**Mus musculus Ints2 Integrator complex subunit 2 [Q80UK8]**

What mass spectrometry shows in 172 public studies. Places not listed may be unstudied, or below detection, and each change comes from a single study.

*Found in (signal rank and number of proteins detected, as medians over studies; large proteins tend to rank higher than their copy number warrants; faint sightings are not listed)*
Th17 cells [rank 1700 of 6000 (1 study)]
γδT17 cells [rank 2000 of 6100 (1 study)]
embryo head [rank 2200 of 7400 (1 study)]
NSC-34 cells [rank 2100 of 6300 (1 study)]
naive CD4+ T cells [rank 1700 of 4200 (2 studies, 1700 to 1800)]
ML-1 cells [rank 2300 of 7000 (1 study)]
primary myoblasts [rank 2100 of 6000 (1 study)]
N9 microglia [rank 2200 of 6300 (1 study)]
activated B cells [rank 2500 of 7800 (2 studies, 1800 to 3300)]
lymph node T cells [rank 2500 of 7000 (1 study)]
anterior presomitic mesoderm [rank 2700 of 7500 (1 study)]
neocortex [rank 2200 of 5100 (1 study)]
gastruloids [rank 2200 of 5000 (1 study)]
spermatocytes [rank 2600 of 7000 (1 study)]
somites [rank 2700 of 7500 (1 study)]
blood progenitor cells [rank 2900 of 8300 (1 study)]
posterior presomitic mesoderm [rank 2800 of 7400 (1 study)]
bone marrow inflammatory monocytes [rank 2600 of 6700 (1 study)]
embryo [rank 2500 of 5700 (1 study)]
head [rank 2500 of 5800 (1 study)]
fetal liver HSPCs [rank 1900 of 3300 (1 study)]
spermatogonia [rank 2800 of 7300 (1 study)]
activated CD4+ T cells [rank 2300 of 4600 (2 studies, 2200 to 2300)]
testis [rank 3000 of 8400 (3 studies, 180 to 4100)]
retinal progenitor cells [rank 2300 of 4700 (1 study)]
B cells [rank 2800 of 6800 (2 studies, 2600 to 3000)]
pluripotent stem cells [rank 2900 of 7000 (1 study)]
Ba/F3 cells [rank 2500 of 5300 (2 studies, 2400 to 2600)]
T cells [rank 2900 of 6800 (2 studies, 2500 to 3200)]
colon epithelial cells [rank 2900 of 6800 (3 studies, 2100 to 3200)]
MH22a cells [rank 2800 of 6300 (1 study)]
MIN6 cells [rank 3200 of 8300 (1 study)]
MutuDC cells [rank 2900 of 6400 (1 study)]
J774A.1 cells [rank 2800 of 5900 (1 study)]
LLC cells [rank 2700 of 5500 (1 study)]
cortical astrocytes [rank 3000 of 6500 (1 study)]
round spermatids [rank 3200 of 7000 (1 study)]
stomach [rank 3300 of 7700 (1 study)]
fibroblasts [rank 3100 of 6400 (2 studies, 2500 to 3600)]
astrocytes [rank 3200 of 6800 (2 studies, 1600 to 4800)]
immortalized bone marrow-derived macrophages [rank 3100 of 6300 (1 study)]
embryonic fibroblasts [rank 3300 of 6900 (10 studies, middle half 3000 to 4000)]
pancreatic islets [rank 3400 of 7200 (2 studies, 2800 to 4100)]
iKras PDAC cells [rank 2900 of 5100 (1 study)]
B16-F10 cells [rank 3500 of 7400 (1 study)]
B16 cells [rank 3100 of 5600 (1 study)]
embryonic stem cells [rank 2900 of 5100 (20 studies, middle half 2200 to 3000)]
spleen B cells [rank 3200 of 5900 (2 studies)]
NIH-3T3 cells [rank 3500 of 6800 (2 studies, 3400 to 3500)]
CD8+ T cells [rank 3500 of 6800 (9 studies, middle half 2900 to 3900)]
mIMCD-3 cells [rank 3100 of 5100 (2 studies, 2900 to 3200)]
forebrain excitatory neurons [rank 3000 of 4700 (1 study)]
activated splenocytes [rank 3100 of 5000 (1 study)]
RAW264.7 cells [rank 3300 of 5700 (2 studies, 3200 to 3300)]
bone marrow-derived macrophages [rank 3900 of 8000 (2 studies, 3800 to 4000)]
thymus [rank 3900 of 7900 (2 studies, 3500 to 4300)]
mini-oocytes [rank 3400 of 6000 (1 study)]
Th2 cells [rank 3700 of 7200 (2 studies, 3400 to 4100)]
marginal zone B cells [rank 3100 of 4900 (1 study)]
splenic marginal zone B cells [rank 3100 of 4900 (1 study)]
cytotoxic T cells [rank 3600 of 6600 (5 studies, 3200 to 4000)]
IMG microglial cells [rank 3900 of 7700 (2 studies, 3500 to 4400)]
bone marrow pro/pre-B cells [rank 2900 of 4200 (1 study)]
hepatoma cells [rank 4200 of 8600 (1 study)]
AML cells [rank 3400 of 5600 (1 study)]
BMA3.1A7 cells [rank 3400 of 5500 (1 study)]
bEnd.3 cells [rank 3400 of 5600 (1 study)]
preosteoclasts [rank 3500 of 5600 (1 study)]
hematopoietic progenitor cells [rank 3800 of 6600 (1 study)]
primary neurons [rank 4500 of 9200 (1 study)]
lung tumor [rank 3500 of 5500 (1 study)]
CD4+ T cells [rank 4000 of 7100 (7 studies, 2500 to 4200)]
cortical neurons (Mus musculus with West Nile virus) [rank 3300 of 4800 (1 study)]
E0771 cells [rank 3700 of 6000 (1 study)]
brain endothelial cells [rank 4100 of 7200 (1 study)]
cerebral cortex [rank 3900 of 6800 (1 study)]
retina [rank 4200 of 7700 (1 study)]
muscle stem cells [rank 4000 of 6900 (1 study)]
cerebellum [rank 3800 of 6000 (1 study)]
colon epithelium (Mus musculus with Citrobacter rodentium) [rank 3900 of 6300 (1 study)]
hepatocytes [rank 4200 of 7100 (2 studies)]
pancreatic epithelial cells [rank 3600 of 5400 (1 study)]
glomeruli [rank 4900 of 9700 (1 study)]
distal colon [rank 3900 of 6000 (1 study)]
spleen [rank 4600 of 8200 (4 studies, 3300 to 5200)]
ovary [rank 4500 of 7900 (1 study)]
ileum [rank 4000 of 6100 (1 study)]
microglia [rank 4400 of 7200 (4 studies, 3700 to 5400)]
tenocytes [rank 4100 of 6200 (1 study)]
striatum [rank 4800 of 8300 (2 studies, 4600 to 4900)]
intestinal epithelial cells [rank 4500 of 7300 (1 study)]
colon [rank 5100 of 9400 (2 studies, 4200 to 6000)]
C2C12 cells [rank 4100 of 6100 (2 studies, 3300 to 4900)]
blood myeloid cells [rank 4200 of 6000 (1 study)]
paw skin [rank 4500 of 6900 (2 studies, 4400 to 4500)]
spinal cord macrophages [rank 4900 of 8400 (1 study)]
kidney glomerulus [rank 5100 of 8800 (1 study)]
hippocampus [rank 5000 of 8400 (1 study)]
hippocampal neurons [rank 4900 of 8000 (1 study)]
podocytes [rank 4800 of 7400 (1 study)]
lung fibroblasts [rank 4700 of 7100 (1 study)]
Hepa 1-6 cells [rank 5000 of 7800 (1 study)]
liver [rank 5200 of 8300 (4 studies, 4500 to 5500)]
lung [rank 5500 of 9100 (2 studies)]
BV-2 cells [rank 5400 of 8100 (1 study)]
kidney [rank 5400 of 8200 (3 studies, 4000 to 5400)]
thoracic aorta [rank 5500 of 7900 (1 study)]
brain [rank 6400 of 9900 (1 study)]

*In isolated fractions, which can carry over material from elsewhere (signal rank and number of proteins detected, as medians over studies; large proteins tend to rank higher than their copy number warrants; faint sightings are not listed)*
embryonic stem cells, nuclear extract [rank 650 of 3800 (1 study)]
C2C12 cells, nucleus [rank 830 of 5800 (1 study)]
liver, pericentric heterochromatin [rank 620 of 2100 (1 study)]
embryonic stem cells, chromatin [rank 1200 of 6100 (2 studies, 180 to 2200)]
pluripotent stem cells, chromatin [rank 1200 of 5600 (1 study)]

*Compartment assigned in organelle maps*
nucleus, non-chromatin [E14TG2a cells]
nucleus, including nuclear pore complex [cortical neurons]
nucleus [liver]

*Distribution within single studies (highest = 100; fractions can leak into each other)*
microglia 100, BV-2 cells 33, cultured microglia 9
fractions of neural stem cells: nucleus 100, whole 46, cytosol 28

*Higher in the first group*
wild-type C. rodentium-attached cells (6 dpi) vs uninfected [EpCAM+ colonic epithelial cells sorted from distal colon of C57BL/6 mice]: 1.4-fold (n=3)
CRM12 C. rodentium-attached cells (6 dpi) vs uninfected [EpCAM+ colonic epithelial cells sorted from distal colon of C57BL/6 mice]: 1.3-fold (n=3)
osmotic stress (sucrose 450 mosm/L, 24 h) vs control medium, both Bpgm knockdown [mouse embryonic fibroblast (MEF) cells]: 1.6-fold (n=5)
APP NL-G-F knock-in vs wild type, 12 months old [CD11b-positive microglia isolated from cerebrum of mice]: 1.9-fold (n=3)
4F mini-oocytes (day 21) vs in vivo fully grown oocytes [oocyte-like cells (mini-oocytes) induced in culture from mouse embryonic stem cells vs fully grown oocytes collected from ovaries of mice]: 3.3-fold (n=3)
8F mini-oocytes (day 21) vs in vivo fully grown oocytes [oocyte-like cells (mini-oocytes) induced in culture from mouse embryonic stem cells vs fully grown oocytes collected from ovaries of mice]: 3.3-fold (n=3)
spared nerve injury vs sham surgery, 14 days after [sciatic nerve of 4-week-old male mice]: quantified only in male 4w SNI d14 (n=6)

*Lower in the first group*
anti-CD40 (40 h) vs naive [B cells purified from lymph nodes of adult C57BL/6 mice]: 1.7-fold (n=3)
Compound 27 Elovl1 inhibitor (5 days) vs vehicle [cytoplasmic fraction of bone marrow cells from INR leukemic mice co-cultured with bone marrow endothelial cells]: 1.6-fold (n=3)
differentiated enterocyte-like state (Wnt inhibition with IWP-2) vs crypt-like state (Wnt stimulation with CHIR99021) [mini-gut organoids grown from mouse Lgr5+ intestinal stem cells in Matrigel]: 1.8-fold (n=3)
differentiated (Wnt inhibition, IWP-2) vs crypt-like (Wnt stimulation, CHIR99021) [mini-gut organoids grown in Matrigel from mouse Lgr5+ intestinal stem cells]: 1.8-fold (n=3)
4 weeks vs 1 week of age [kidney of C57BL/6J mice]: 1.8-fold (n=10)
Slc33a1 knockout with empty vector vs Slc33a1 cDNA add-back [Slc33a1 knockout KPK mouse lung cancer cells]: 1.7-fold (n=3)
IgE and IL-4 vs untreated [cultured primary mouse mast cells]: 2.8-fold (n=4)
postnatal day 10 vs day 5 [oocytes isolated from mouse ovaries]: 2.1-fold (n=6)

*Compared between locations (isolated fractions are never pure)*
kidney vs brain [Mus musculus]: 1.4-fold higher (n=2)
liver vs brain [Mus musculus]: 1.4-fold higher (n=2)
nucleus vs whole cell input [mouse neural stem cells]: 2.2-fold higher (n=4)
nucleus vs cytosol [mouse neural stem cells]: 3.5-fold higher (n=4)